**Dihydrolipoyl dehydrogenase (lpdA), Bordetella pertussis**

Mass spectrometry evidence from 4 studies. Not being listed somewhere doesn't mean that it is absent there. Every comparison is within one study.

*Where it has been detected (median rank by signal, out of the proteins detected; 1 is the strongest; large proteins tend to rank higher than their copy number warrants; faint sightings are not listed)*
cultured cells [#180 of 1500 (4 studies, 83 to 210)]

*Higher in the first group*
Bordetella pertussis Tohama I cells grown in Stainer-Scholte medium; 50 mM MgSO4 modulating conditions vs non-modulating conditions, in wild type: 1.7x (n=5)

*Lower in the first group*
Bordetella pertussis Tohama I cultured in Steiner-Scholte medium; hfq deletion vs wild type, both in iron-depleted medium: 2.1x (n=4)
TCA-precipitated culture supernatant of Bordetella pertussis Tohama I grown in Stainer-Scholte medium; JN1 rplN 5'-UTR mutant vs wild type: 1.8x (n=3)